== Phosphosite changes in chicken blastoderms after one day of cold egg storage ==

Freshly laid chicken eggs hold a blastoderm-stage embryo that stops developing when the egg is kept cool and restarts on warming. This comparison contrasts blastoderms from eggs stored for one day at 16 °C with blastoderms from freshly laid eggs, each sample pooling several embryos. Phosphopeptides were TMT-labelled and enriched with Fe-NTA before LC-MS/MS.

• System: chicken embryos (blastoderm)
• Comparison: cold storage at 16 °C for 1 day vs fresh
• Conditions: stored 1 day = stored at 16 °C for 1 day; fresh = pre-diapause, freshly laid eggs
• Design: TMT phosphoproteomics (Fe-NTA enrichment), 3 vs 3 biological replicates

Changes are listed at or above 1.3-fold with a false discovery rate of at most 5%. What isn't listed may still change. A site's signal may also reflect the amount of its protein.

Of 2503 phosphorylation sites tested, 64 were higher and 130 lower in “stored 1 day” than in “fresh”.

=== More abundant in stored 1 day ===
• Uncharacterized protein (RRAGC S392+S395) [A0A1D5PLJ0]: 3.2-fold
• NSFL1 cofactor p47 (NSFL1C S185) [A0A452J7Z5]: 2.6-fold
• DUF1681 domain-containing protein (NECAP2 T227) [F1NN78]: 2.3-fold
• Uncharacterized protein (GFPT1 S261) [Q5ZIG5]: 2.1-fold
• MSP domain-containing protein (VAPB S156) [F1NSW0]: 2-fold
• Uncharacterized protein (FLNB S2102) [A0A1D5PXM1]: 2-fold
• A-kinase anchoring protein 12 (AKAP12 S1733) [A0A1D5PLE4]: 1.9-fold
• Microtubule associated protein 1S (MAP1S S1033+S1043) [A0A1D5P251]: 1.9-fold
• LIM domain and actin binding 1 (LIMA1 S242) [A0A1D5PTF4]: 1.8-fold
• Cysteine--tRNA ligase, cytoplasmic (CARS1 S307) [Q5F408]: 1.8-fold
• Mitogen-activated protein kinase kinase 4 (MAP2K4 S107) [A0A1D5NVP0]: 1.8-fold
• Protein kinase (cPITSLRE S47) [Q91013]: 1.7-fold
• BUD13 homolog (BUD13 S456+S458) [A0A1D5PGI9]: 1.7-fold
• A-kinase anchoring protein 8 (LOC107057625 S120) [A0A3Q2UBX8]: 1.7-fold
• Tubulin alpha chain (TUBA1A S439) [A0A1D5NW27]: 1.6-fold
• RNF111_N domain-containing protein (CZH18ORF25 S69+S70) [A0A1D5PPP4]: 1.6-fold
• Serine/threonine-protein phosphatase 6 regulatory subunit 3 (PPP6R3 S617) [Q5F471]: 1.6-fold
• TBC1 domain family member 9B (TBC1D9B S447) [E1C2K7]: 1.5-fold
• Uncharacterized protein (TSTD1 S284+S287) [A0A3Q2TUR0]: 1.5-fold
• Uncharacterized protein (ZZZ3 S212) [F1NID3]: 1.5-fold
• A-kinase anchoring protein 12 (AKAP12 S528) [A0A1D5PLE4]: 1.5-fold
• PID domain-containing protein (NUMB S408) [A0A1D5NU12]: 1.5-fold
• Uncharacterized protein (A0A3Q2U0J4 S262+S266): 1.5-fold
• T-box_assoc domain-containing protein (EOMES S622) [R4GH67]: 1.5-fold
• Erythrocyte membrane protein band 4.1 like 3 (EPB41L3 T498) [A0A1D5PTD2]: 1.5-fold
• Enhancer of mRNA decapping 4 (EDC4 S69) [A0A1D5P1Q3]: 1.5-fold
• Uncharacterized protein (ZMYM2 S216) [A0A3S5ZP62]: 1.5-fold
• Ubiquitin carboxyl-terminal hydrolase 10 (USP10 S197) [Q5ZJN4]: 1.5-fold
• Uncharacterized protein (GRIPAP1 S592+S594+S596) [A0A3Q2UAF1]: 1.5-fold
• Vitellogenin-2 (VTG2 S1832+T1843) [F1NFL6]: 1.5-fold
• Gap junction alpha-1 protein (GJA1 S364) [P14154]: 1.4-fold
• Uncharacterized protein (MARCKSL1 S133) [Q5ZKS0]: 1.4-fold
• POU-specific domain-containing protein (NPDC1 S234) [A0A3Q2U7M3]: 1.4-fold
• THUMP domain containing 3 (THUMPD3 S206) [A0A1L1RRY6]: 1.4-fold
• A0A1D5NU70 S672: 1.4-fold
• Cytochrome b-c1 complex subunit 6 (UQCRHL S47) [D0VX28]: 1.4-fold
• Tousled like kinase 2 (TLK2 S170+S176) [A0A3Q2TUS7]: 1.4-fold
• Shootin 1 (SHTN1 S385) [A0A3Q3AY90]: 1.4-fold
• Heat shock protein HSP 90-alpha (HSP90AA1 S235) [A0A1L1RND0]: 1.4-fold
• Vitellogenin-2 (VTG2 S1832) [F1NFL6]: 1.4-fold
• Peptidylprolyl isomerase (FKBP15 S1218) [F1NNV4]: 1.4-fold
• Vesicle-associated membrane protein 2 (Q7LZ64 S26): 1.4-fold
• Microtubule associated protein 1B (MAP1B S1758+S1773) [E1C1Q2]: 1.4-fold
• Tau tubulin kinase 2 (TTBK2 S413) [E1BWR4]: 1.4-fold
• Erythrocyte membrane protein band 4.1 like 3 (EPB41L3 S449) [A0A1D5PTD2]: 1.4-fold
• Microtubule-associated protein (MAP2 S530) [A0A3Q2U4G6]: 1.4-fold
• Activating transcription factor 1 (ATF1 S208) [A0A1L1RQX8]: 1.4-fold
• Microtubule associated protein 1B (MAP1B T1355) [E1C1Q2]: 1.4-fold
• Uncharacterized protein (ENPP4 S445) [F1N9T9]: 1.4-fold
• Albumin (ALB S300) [P19121]: 1.4-fold
• RRM domain-containing protein (SRSF10 S256+S259) [Q5ZMR4]: 1.4-fold
• Myotubularin related protein 1 (MTMR1 S48) [A0A1D5PA82]: 1.3-fold
• Cytoplasmic dynein 1 light intermediate chain 1 (DYNC1LI1 S502) [Q90828]: 1.3-fold
• DNA ligase 1 (LIG1 S296) [A0A3Q3AH06]: 1.3-fold
• Spen family transcriptional repressor (SPEN S3175) [A0A1D5P140]: 1.3-fold
• Microtubule associated protein 1B (MAP1B S1823) [E1C1Q2]: 1.3-fold
• LisH domain-containing protein (RCJMB04_25f13 S575) [Q5F3A3]: 1.3-fold
• NSFL1 cofactor p47 (NSFL1C T279) [A0A452J7Z5]: 1.3-fold
• A-kinase anchoring protein 12 (AKAP12 S820) [A0A1D5PLE4]: 1.3-fold
• Bcl-2-like protein 1 (BCL2L1 S70) [Q07816]: 1.3-fold
• Uncharacterized protein (THRAP3 S320) [F1NY54]: 1.3-fold
• Mesoderm induction early response protein 1 (MIER1 S379) [F1NDG9]: 1.3-fold
• Deoxycytidine kinase 2 (DCK2 S19) [Q5ZJM7]: 1.3-fold
• Oxidative stress responsive kinase 1 (OXSR1 S339) [A0A3Q2U9U9]: 1.3-fold

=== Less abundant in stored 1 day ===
• Histone H1.10 (P08286 S189): 3.5-fold
• H1 histone family member X (H1-10 S195) [A0A1D5PKI0]: 3.3-fold
• Ribosomal protein S6 (Q9PTD6 S242+S245): 3.1-fold
• Microtubule associated protein 1B (MAP1B S1482+S1487+S1490) [E1C1Q2]: 3-fold
• N-myc downstream regulated 1 (NDRG1 T346+S352) [A0A3Q3A8D7]: 2.7-fold
• RanBD1 domain-containing protein (RANBP1 T57+S58) [A0A3Q2TU27]: 2.7-fold
• Histone H1.03 (P08285 S192): 2.7-fold
• Nucleolar and coiled-body phosphoprotein 1 (NOLC1 T596) [A0A1D5PUU2]: 2.2-fold
• Microtubule-associated protein (MAP2 S388) [A0A3Q2U4G6]: 2.1-fold
• LisH domain-containing protein (RCJMB04_25f13 S626) [Q5F3A3]: 2.1-fold
• Microtubule-associated protein (MAP4 S1005) [A0A1D5NW88]: 2.1-fold
• Eukaryotic translation elongation factor 1 delta (EEF1D S148) [A0A1D5PPL7]: 2-fold
• Microtubule associated protein 1B (MAP1B S596) [E1C1Q2]: 2-fold
• Ubiquitin associated protein 2 like (UBAP2L T472) [A0A1D5P8V6]: 2-fold
• Targeting protein for Xklp2 (RCJMB04_27p20 S484) [Q5ZIC6]: 2-fold
• Proline rich coiled-coil 2B (PRRC2B S1124+S1128) [A0A3Q2UAD0]: 2-fold
• Nucleolin (NCL S94) [P15771]: 2-fold
• Vimentin (VIM S51) [A0A1L1RXL9]: 1.9-fold
• Microtubule associated protein 1S (MAP1S T998) [A0A1D5P251]: 1.9-fold
• ERCC excision repair 6 like, spindle assembly checkpoint helicase (ERCC6L S1070) [F1NCD0]: 1.9-fold
• CAP-ZIP_m domain-containing protein (FAM21C S606+S607) [F1NZV4]: 1.9-fold
• Uncharacterized protein (WHSC1 S384+S387) [A0A3Q2TWQ9]: 1.8-fold
• GRB2 associated binding protein 1 (GAB1 S436) [F1NHL8]: 1.8-fold
• Nucleoporin 153 (NUP153 S692) [A0A1D5PXQ1]: 1.8-fold
• Zinc finger Ran-binding domain-containing protein 2 (ZRANB2 S319) [Q5ZLX5]: 1.8-fold
• Proline rich coiled-coil 2C (PRRC2C S2018) [A0A3Q2U5P0]: 1.8-fold
• Eukaryotic translation initiation factor 4E nuclear import factor 1 (EIF4ENIF1 S956) [E1BTK8]: 1.8-fold
• RNF111_N domain-containing protein (CZH18ORF25 S148+S150) [A0A1D5PPP4]: 1.8-fold
• JC7 (JC7 T228+S230) [Q76MF7]: 1.8-fold
• High mobility group protein I-C (HMGI-C S44) [O73816]: 1.8-fold
• Uncharacterized protein (BCL11A S586+S591) [A0A1D5PMI2]: 1.8-fold
• Chromosome 12 open reading frame 43 (C15H12orf43 S137) [A0A1L1RX41]: 1.7-fold
• C2H2-type domain-containing protein (ZNF609 S1318) [A0A1D5PJ02]: 1.7-fold
• A-kinase anchoring protein 12 (AKAP12 S869) [A0A1D5PLE4]: 1.7-fold
• Stathmin (STMN1 T147) [P31395]: 1.7-fold
• LisH domain-containing protein (TCOF1 S575+S587) [F1NRG3]: 1.7-fold
• MAP7 domain containing 1 (MAP7D1 S468+S475) [F1NYV3]: 1.7-fold
• Uncharacterized protein (MTDH S369) [A0A1D5PR60]: 1.7-fold
• Nkap_C domain-containing protein (NKAPL S50) [Q5ZIJ3]: 1.7-fold
• SURF6 domain-containing protein (SURF6 S89) [A0A1D5PPM7]: 1.7-fold
• C2H2-type domain-containing protein (ZNF609 S577+S579) [A0A1D5PJ02]: 1.7-fold
• Telomere-associated protein RIF1 (RIF1 S1373) [E1C2U2]: 1.7-fold
• TACC_C domain-containing protein (RCJMB04_5e11 T422) [Q5ZLP9]: 1.7-fold
• Uncharacterized protein (CARMIL1 S1346) [A0A1D5P3Y7]: 1.7-fold
• Histone-lysine N-methyltransferase (SETD2 S307) [A0A3Q3AH13]: 1.7-fold
• BSD domain-containing protein (SYAP1 S7) [F1NI13]: 1.7-fold
• Zinc finger protein 687 (ZNF687 S136) [A0A1D5PTU9]: 1.7-fold
• CAP-ZIP_m domain-containing protein (FAM21C S853) [F1NZV4]: 1.6-fold
• BCL9 transcription coactivator (BCL9 T115) [A0A1D5PQ44]: 1.6-fold
• Uncharacterized protein (RASAL3 S1243+S1248) [A0A1D5PCF7]: 1.6-fold
• Uncharacterized protein (TGFB1I1 S298) [A0A3Q2UAL9]: 1.6-fold
• Uncharacterized protein (CAST S677) [A0A3Q2U6J9]: 1.6-fold
• Transformer-2 beta (TRA2B S22) [Q9DDU8]: 1.6-fold
• Uncharacterized protein (A0A1D5PDV7 S104): 1.6-fold
• RNF111_N domain-containing protein (CZH18ORF25 S146+S148+S150) [A0A1D5PPP4]: 1.6-fold
• Tumor protein p53 binding protein 2 (TP53BP2 S489) [A0A1D5NY23]: 1.6-fold
• Stathmin (STMN1 S16) [P31395]: 1.6-fold
• RAB11 family interacting protein 1 (RAB11FIP1 S273) [A0A3Q2U8V0]: 1.6-fold
• Fip1 domain-containing protein (FIP1L1 T242) [E1BWP4]: 1.6-fold
• Chromosome alignment maintaining phosphoprotein 1 (E1BV10 S596): 1.6-fold
• Myristoylated alanine-rich C-kinase substrate (MARCKS S26) [A0A1D5PDE6]: 1.6-fold
• WD_REPEATS_REGION domain-containing protein (CDC20 S77) [Q5ZI36]: 1.5-fold
• TACC_C domain-containing protein (RCJMB04_5e11 S166+S173) [Q5ZLP9]: 1.5-fold
• Arginine and serine rich protein 1 (RSRP1 S92) [A0A3Q2U4I5]: 1.5-fold
• Centrosomal protein 170 (CEP170 S1111) [A0A3Q2U952]: 1.5-fold
• PAT1 homolog 1, processing body mRNA decay factor (PATL1 S273) [A0A1D5PJZ8]: 1.5-fold
• Uncharacterized protein (CLASP2 S793) [A0A3Q2U2T5]: 1.5-fold
• Plasma membrane calcium-transporting ATPase 1 (ATP2B1 T1150) [Q98SH2]: 1.5-fold
• Ankyrin repeat domain 17 (ANKRD17 S2392) [A0A1D5PWZ8]: 1.5-fold
• Clathrin light chain (CLTA S167) [Q5ZHR7]: 1.5-fold
• Microtubule associated protein 1S (MAP1S T564) [A0A1D5P251]: 1.5-fold
• Uncharacterized protein (DNAJC6 S505) [F1NMI2]: 1.5-fold
• MAP7 domain containing 2 (MAP7D2 S301+S303) [F1NKZ2]: 1.5-fold
• Microtubule associated protein 1B (MAP1B S1482+S1487) [E1C1Q2]: 1.5-fold
• PAT1 homolog 1, processing body mRNA decay factor (PATL1 T191) [A0A1D5PJZ8]: 1.5-fold
• Y+L amino acid transporter 2 (RCJMB04_5j23 S10+S13) [Q5ZLL4]: 1.5-fold
• Leucine zipper protein 1 (LUZP1 S924) [R4GHN9]: 1.5-fold
• Uncharacterized protein (HNRNPA1 S326) [A0A1D5P5G1]: 1.5-fold
• A0A1D5P7P0 S1307: 1.5-fold
• Microtubule associated protein 1B (MAP1B S1471) [E1C1Q2]: 1.5-fold
• MLLT1 super elongation complex subunit (MLLT1 S353+S355) [F1NLL5]: 1.5-fold
• Mediator of RNA polymerase II transcription subunit 1 (MED1 S1401) [E1BUI5]: 1.4-fold
• Stathmin (STMN1 S38) [P31395]: 1.4-fold
• A0A1D5P8D2 S841: 1.4-fold
• Stathmin (STMN1 S63) [P31395]: 1.4-fold
• Mapk-regulated corepressor-interacting protein 1 (MCRIP1 S21) [Q5ZIU1]: 1.4-fold
• Activating transcription factor 7-interacting protein 1 (ATF7IP S672) [Q5ZIE8]: 1.4-fold
• BCL9 like (BCL9L S808) [A0A3Q2U7D7]: 1.4-fold
• HABP4_PAI-RBP1 domain-containing protein (SERBP1 S25) [F1NYE5]: 1.4-fold
• G-patch domain-containing protein (RBM6 S1088) [A0A3Q2U5X7]: 1.4-fold
• BCL9 transcription coactivator (BCL9 S913) [A0A1D5PQ44]: 1.4-fold
• Histone deacetylase complex subunit SAP130 (SAP130 S418) [E1BRK2]: 1.4-fold
• Coronin (LOC107056441 S493) [A0A1D5PY15]: 1.4-fold
• Thymopoietin (RCJMB04_1i19 S59) [Q5ZMN6]: 1.4-fold
• Chromosome alignment maintaining phosphoprotein 1 (E1BV10 S490): 1.4-fold
• TBC1 domain family member 5 (TBC1D5 S590) [E1BRI4]: 1.4-fold
• RB binding protein 6, ubiquitin ligase (RBBP6 S823) [E1C4G3]: 1.4-fold
• Thymopoietin (RCJMB04_1i19 S59+S60) [Q5ZMN6]: 1.4-fold
• Coatomer subunit gamma (COPG2 S468) [A0A1D5PLX0]: 1.4-fold
• TACC_C domain-containing protein (RCJMB04_5e11 S489+S491) [Q5ZLP9]: 1.4-fold
• Uncharacterized protein (SALL4 S809) [Q5F3B8]: 1.4-fold
• MAP7 domain containing 1 (MAP7D1 S396) [F1NYV3]: 1.4-fold
• Centrosomal protein 170 (CEP170 S822) [A0A3Q2U952]: 1.4-fold
• BCL9 transcription coactivator (BCL9 S313+S316+S319) [A0A1D5PQ44]: 1.4-fold
• DNA helicase (MCM4 S29) [E1C2U4]: 1.4-fold
• Tankyrase 1 binding protein 1 (TNKS1BP1 S915) [A0A3Q2U400]: 1.4-fold
• Delta(14)-sterol reductase LBR (LBR S73) [F6UZR6]: 1.4-fold
• Uncharacterized protein (CAST T268) [A0A3Q2U6J9]: 1.4-fold
• Proline rich coiled-coil 2B (PRRC2B S419) [A0A3Q2UAD0]: 1.4-fold
• MALT1 paracaspase (PCASP1 S772) [A0A3Q3AYY3]: 1.4-fold
• NAD-dependent deacetylase SIRT1 (sirt1 S34) [Q68BG0]: 1.4-fold
• Spen family transcriptional repressor (SPEN S2015) [A0A1D5P140]: 1.4-fold
• Splicing factor SWAP (SFSWAP S920+S922+S926) [A0A1D5PL57]: 1.4-fold
• Peptidylprolyl isomerase G (PPIG T355) [E1C591]: 1.3-fold
• Telomere-associated protein RIF1 (RIF1 S1372+S1373) [E1C2U2]: 1.3-fold
• Microtubule associated protein 1B (MAP1B S2182+S2184) [E1C1Q2]: 1.3-fold
• Microtubule associated protein 1B (MAP1B S1908) [E1C1Q2]: 1.3-fold
• BHLH domain-containing protein (TCF3 S332) [A0A3Q2UEX3]: 1.3-fold
• Nuclear FMR1 interacting protein 2 (NUFIP2 S595) [A0A1D5PU44]: 1.3-fold
• N-myc downstream regulated 1 (NDRG1 T335+S342) [A0A3Q3A8D7]: 1.3-fold
• Pygopus family PHD finger 2 (PYGO2 S255) [A0A1D5PT44]: 1.3-fold
• Proline rich coiled-coil 2C (PRRC2C T1288+S1290) [A0A3Q2U5P0]: 1.3-fold
• Microtubule associated protein 1B (MAP1B S1260) [E1C1Q2]: 1.3-fold
• Copper chaperone for superoxide dismutase (RBP14L S84) [A0A3Q3AV99]: 1.3-fold
• C2H2-type domain-containing protein (NUFIP1 S360) [E1C0G7]: 1.3-fold
• Microtubule associated protein 1B (MAP1B S1891) [E1C1Q2]: 1.3-fold
• C2H2-type domain-containing protein (ZNF609 S805) [A0A1D5PJ02]: 1.3-fold
• Uncharacterized protein (LEO1 T620+S621) [A0A1D5PHE8]: 1.3-fold
• Alpha thalassemia/mental retardation syndrome (V9GW36 S746): 1.3-fold
• Uracil-DNA glycosylase (ung S53) [Q8AYC6]: 1.3-fold

After one day in the cold, phosphorylation falls on linker histone H1 variants, ribosomal protein S6, NDRG1 and RANBP1, and on microtubule-associated proteins including MAP1B, MAP2, MAP4 and stathmin. Many of these are cell-cycle-regulated sites, in line with embryos entering proliferation arrest. Increases are smaller and include sites on RRAGC, NSFL1C and the scaffold AKAP12.